Haloacid dehalogenase-like hydrolase domain-containing protein 2 (Hdhd2) in Mus musculus (entries 1 to 184 of 369)

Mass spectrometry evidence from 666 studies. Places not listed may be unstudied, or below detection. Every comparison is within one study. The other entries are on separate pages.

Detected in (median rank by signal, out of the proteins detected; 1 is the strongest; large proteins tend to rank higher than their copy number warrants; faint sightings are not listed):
* peripheral nerve; rank 250 of 2900 (1 study)
* spinal cord; rank 350 of 3300 (6 studies, 220 to 720)
* astrocytes; rank 520 of 6800 (2 studies, 430 to 610)
* hypothalamus; rank 400 of 3900 (9 studies, middle half 350 to 690)
* skeletal muscle fibers; rank 280 of 1800 (1 study)
* quadriceps muscle; rank 450 of 4200 (2 studies, 420 to 490)
* somatosensory cortex; rank 120 of 250 (1 study)
* brainstem; rank 560 of 5000 (2 studies, 400 to 720)
* gonadal adipose tissue; rank 650 of 6400 (1 study)
* brain interstitial fluid; rank 180 of 510 (1 study)
* soleus muscle; rank 510 of 3500 (8 studies, middle half 430 to 700)
* corpus callosum; rank 640 of 5100 (2 studies, 570 to 710)
* triceps brachii muscle; rank 410 of 2000 (1 study)
* frontal cortex; rank 700 of 5400 (2 studies, 570 to 840)
* large intestine; rank 820 of 7300 (1 study)
* brown adipose tissue; rank 640 of 4300 (11 studies, middle half 540 to 840)
* rectus femoris muscle; rank 500 of 2700 (1 study)
* striatum; rank 680 of 4700 (11 studies, middle half 500 to 1200)
* left atrium; rank 730 of 5300 (2 studies, 500 to 960)
* right atrium; rank 770 of 5500 (2 studies, 470 to 1100)
* adipose tissue; rank 860 of 6500 (1 study)
* olfactory bulb; rank 650 of 3600 (3 studies, 580 to 1200)
* thalamus; rank 770 of 5200 (2 studies, 700 to 850)
* Hoxb8 progenitor cells; rank 750 of 4800 (1 study)
* gastrocnemius muscle; rank 600 of 3100 (6 studies, 260 to 1000)
* cortex; rank 660 of 3400 (4 studies, 440 to 920)
* dentate gyrus granule cell layer; rank 720 of 3700 (1 study)
* sperm; rank 780 of 4200 (3 studies, 660 to 2000)
* kidney glomerulus; rank 1200 of 8800 (1 study)
* GT1-7 cells; rank 760 of 3700 (1 study)
* cerebellum; rank 740 of 3500 (12 studies, middle half 560 to 1000)
* hippocampal CA pyramidal cell layer; rank 770 of 3800 (1 study)
* hippocampus; rank 800 of 4100 (44 studies, middle half 600 to 1100)
* medial prefrontal cortex; rank 610 of 2400 (1 study)
* right ventricle; rank 880 of 4900 (3 studies, 490 to 1100)
* cochlea; rank 450 of 1300 (1 study)
* lens fiber cells; rank 620 of 2300 (1 study)
* extensor digitorum longus muscle; rank 760 of 3400 (2 studies, 570 to 940)
* neural retina; rank 1000 of 6200 (2 studies, 990 to 1100)
* heart infarct border zone; rank 710 of 2900 (1 study)
* hippocampal neurons; rank 1100 of 7300 (2 studies, 950 to 1300)
* brain; rank 910 of 4700 (44 studies, middle half 610 to 1400)
* forebrain; rank 930 of 4700 (2 studies, 670 to 1200)
* brain endothelial cells; rank 900 of 4300 (5 studies, 440 to 1100)
* skeletal muscle; rank 810 of 3500 (14 studies, middle half 560 to 1100)
* sciatic nerve; rank 1000 of 5500 (6 studies, 550 to 2000)
* glomeruli; rank 1400 of 9700 (1 study)
* cortical cultures; rank 900 of 4200 (1 study)
* cortical cultures (Mus musculus with Human alphaherpesvirus 1); rank 900 of 4100 (1 study)
* circle of Willis; rank 890 of 4000 (1 study)
* retina; rank 970 of 4400 (13 studies, middle half 710 to 1200)
* subcutaneous white adipose tissue; rank 1200 of 6100 (3 studies, 660 to 1400)
* heart; rank 890 of 3400 (35 studies, middle half 690 to 1400)
* cortico-hippocampal neurons; rank 940 of 3800 (1 study)
* left ventricle; rank 1000 of 4600 (7 studies, 200 to 1500)
* muscle; rank 910 of 3500 (2 studies, 850 to 980)
* bone marrow; rank 1200 of 6200 (3 studies, 1200 to 3300)
* midbrain; rank 1100 of 5100 (1 study)
* epididymal white adipose tissue; rank 1100 of 4800 (5 studies, 860 to 1700)
* pancreatic islets; rank 1200 of 5900 (5 studies, 680 to 2700)
* blood myeloid cells; rank 1200 of 6000 (1 study)
* cortical neurons (Mus musculus with West Nile virus); rank 1100 of 4800 (1 study)
* pancreatic epithelial cells; rank 1200 of 5400 (1 study)
* subcutaneous adipose tissue; rank 1300 of 6200 (2 studies, 860 to 1700)
* visceral adipose tissue; rank 1300 of 6300 (2 studies, 970 to 1600)
* Hoxb8-derived neutrophils; rank 1000 of 3900 (1 study)
* thoracic aorta; rank 1100 of 4400 (2 studies, 540 to 1700)
* heart left ventricle; rank 1100 of 4200 (5 studies, 540 to 2600)
* cerebral cortex; rank 1100 of 4400 (16 studies, middle half 810 to 1700)
* dorsal root ganglion; rank 1500 of 7900 (3 studies, 1300 to 3300)
* muscle-tendon junction; rank 1000 of 3400 (1 study)
* motor cortex; rank 790 of 2100 (1 study)
* Purkinje cells; rank 900 of 2600 (1 study)
* primary myoblasts; rank 1400 of 6000 (1 study)
* nucleus accumbens; rank 730 of 1700 (4 studies, 590 to 1200)
* kidney; rank 1300 of 5100 (25 studies, middle half 930 to 1500)
* tibialis anterior muscle; rank 800 of 2000 (3 studies, 760 to 980)
* primary neurons; rank 1700 of 9200 (1 study)
* AML cells; rank 1400 of 5600 (1 study)
* embryonic cerebral cortex; rank 1400 of 6200 (2 studies, 800 to 2000)
* prefrontal cortex; rank 1400 of 5600 (4 studies, 1200 to 1900)
* thymus; rank 1600 of 7800 (3 studies, 1500 to 2100)
* cultured hippocampal neurons; rank 1200 of 4400 (1 study)
* pancreas; rank 1500 of 7000 (3 studies, 1500 to 1700)
* osteoclasts; rank 1100 of 3400 (1 study)
* mini-oocytes; rank 1500 of 6000 (1 study)
* lens; rank 1100 of 3100 (2 studies, 970 to 1100)
* neuroblastoma tumor; rank 1700 of 8200 (2 studies, 1700 to 1800)
* middle cerebral artery; rank 630 of 1100 (1 study)
* jejunum; rank 1700 of 7600 (2 studies, 890 to 2600)
* spinal cord stem cell cultures; rank 1400 of 4900 (1 study)
* kidney tubules; rank 1600 of 6100 (2 studies, 1400 to 1700)
* glomerulus; rank 1500 of 5300 (2 studies, 760 to 2100)
* suprachiasmatic nucleus; rank 780 of 1500 (1 study)
* testis; rank 1500 of 5500 (8 studies, middle half 1300 to 1700)
* C2C12 myotubes; rank 1300 of 3800 (3 studies, 830 to 2700)
* Hepa 1-6 cells; rank 1600 of 6100 (2 studies, 1300 to 1900)
* cardiomyocytes; rank 870 of 1800 (3 studies, 630 to 910)
* C2C12 myoblasts; rank 850 of 1700 (1 study)
* gonadal white adipocytes; rank 1800 of 7600 (1 study)
* microglia; rank 1600 of 6000 (9 studies, middle half 1400 to 1800)
* cerebrospinal fluid; rank 930 of 1900 (3 studies, 910 to 1200)
* cecum; rank 1400 of 4200 (1 study)
* dentate gyrus; rank 1300 of 3800 (2 studies, 720 to 1900)
* primary hepatocytes; rank 1500 of 4900 (2 studies, 1400 to 1600)
* 3T3-L1 adipocytes; rank 1200 of 3000 (1 study)
* medial forebrain bundle; rank 850 of 1500 (1 study)
* distal colon; rank 1700 of 6000 (1 study)
* cultured microglia; rank 1900 of 7000 (1 study)
* blood progenitor cells; rank 2000 of 8300 (1 study)
* tendon; rank 1400 of 3600 (1 study)
* kidney cortex; rank 920 of 1700 (1 study)
* cone photoreceptors; rank 760 of 1100 (1 study)
* hippocampal slice culture; rank 950 of 1800 (1 study)
* submandibular gland; rank 1400 of 3900 (1 study)
* pericytes; rank 1600 of 5000 (1 study)
* liver; rank 1600 of 4800 (81 studies, middle half 1300 to 2000)
* granulosa cells; rank 1300 of 3200 (1 study)
* stomach; rank 2100 of 7700 (3 studies, 1000 to 2200)
* Ba/F3 cells; rank 1700 of 4900 (3 studies, 1600 to 2400)
* round spermatids; rank 1800 of 6100 (2 studies, 1500 to 2200)
* BV-2 cells; rank 1900 of 6100 (4 studies, 1200 to 3600)
* lung; rank 1800 of 5700 (19 studies, middle half 1200 to 2200)
* IMG microglial cells; rank 2100 of 7700 (2 studies, 1500 to 2700)
* proximal colon; rank 1900 of 5900 (1 study)
* ventral mesencephalon; rank 920 of 1500 (1 study)
* blood plasma; rank 1100 of 1900 (2 studies, 880 to 1200)
* ovary; rank 2000 of 6900 (2 studies, 1600 to 2400)
* spleen; rank 2000 of 6300 (12 studies, middle half 1600 to 2500)
* forepaw; rank 1500 of 3500 (1 study)
* oocytes and preimplantation embryos; rank 1300 of 2600 (1 study)
* mixed forebrain culture; rank 1500 of 3300 (1 study)
* skin fibroblasts; rank 1800 of 5400 (1 study)
* peritoneal macrophages; rank 2100 of 6800 (1 study)
* neocortex; rank 1800 of 5100 (1 study)
* reticulocytes; rank 1200 of 2000 (1 study)
* aorta; rank 1800 of 4600 (2 studies, 1300 to 2200)
* marginal zone B cells; rank 1800 of 4900 (1 study)
* splenic marginal zone B cells; rank 1800 of 4900 (1 study)
* LM3 cells; rank 2000 of 5800 (1 study)
* lung tumor; rank 1900 of 5000 (2 studies, 1800 to 1900)
* back skin; rank 1600 of 3600 (1 study)
* pancreatic cancer cells; rank 2200 of 7100 (1 study)
* flexor digitorum brevis muscle; rank 1100 of 1700 (1 study)
* Hoxb8-derived macrophages; rank 1900 of 5100 (2 studies, 1800 to 2000)
* spinal cord neural stem cells; rank 2000 of 5400 (1 study)
* cortical thymic epithelial cells; rank 1400 of 2900 (1 study)
* sublingual gland; rank 1700 of 3900 (1 study)
* caudate putamen; rank 1000 of 1500 (1 study)
* colon; rank 1900 of 4800 (7 studies, 1600 to 3300)
* neural stem cells; rank 1700 of 4000 (3 studies, 1400 to 2700)
* spleen T cells; rank 1600 of 3300 (1 study)
* iKras PDAC cells; rank 2000 of 5100 (1 study)
* urine; rank 1200 of 2000 (1 study)
* cancer-associated fibroblasts; rank 2000 of 5500 (1 study)
* bone marrow-derived macrophages (Mus musculus with Mycobacterium avium); rank 1300 of 2100 (1 study)
* 8-cell embryo; rank 1700 of 3900 (2 studies, 1300 to 2200)
* saliva; rank 1500 of 2700 (1 study)
* calvarial osteoblasts; rank 1900 of 4800 (1 study)
* MIN6 cells; rank 1500 of 3000 (1 study)
* kidney (Mus musculus with Mouse kidney parvovirus); rank 1300 of 2100 (1 study)
* forebrain excitatory neurons; rank 1900 of 4700 (1 study)
* embryo head; rank 2400 of 7400 (1 study)
* oocytes; rank 1700 of 3600 (3 studies, 780 to 1900)
* small cell lung cancer cells; rank 2200 of 5700 (1 study)
* 4-cell embryo; rank 1700 of 3600 (2 studies, 1400 to 2100)
* spermatocytes; rank 2400 of 7000 (1 study)
* skin; rank 1500 of 2600 (3 studies, 1100 to 2000)
* 1-cell embryo; rank 1500 of 2500 (1 study)
* ileum; rank 2300 of 6100 (1 study)
* ventral tegmental area; rank 1700 of 3200 (1 study)
* cortical GFP-negative cells; rank 2000 of 4700 (1 study)
* bone marrow-derived macrophages; rank 2300 of 6100 (9 studies, middle half 2100 to 2900)
* full-grown oocytes; rank 1800 of 3800 (2 studies, 1700 to 2000)
* liver endothelial cells; rank 1900 of 4100 (1 study)
* activated T cells; rank 1400 of 2300 (1 study)
* C2C12 cells; rank 2300 of 6100 (2 studies, 2200 to 2500)
* BMA3.1A7 cells; rank 2200 of 5500 (1 study)
* spinal cord macrophages; rank 2800 of 8400 (1 study)
* muscle stem cells; rank 2300 of 5900 (2 studies)
* lymph node fibroblastic reticular cells; rank 1600 of 2800 (1 study)
* CLU177 cells; rank 2000 of 4100 (1 study)
* 2-cell embryo; rank 1500 of 2200 (1 study)
* hepatocytes; rank 1900 of 3900 (5 studies, 880 to 3800)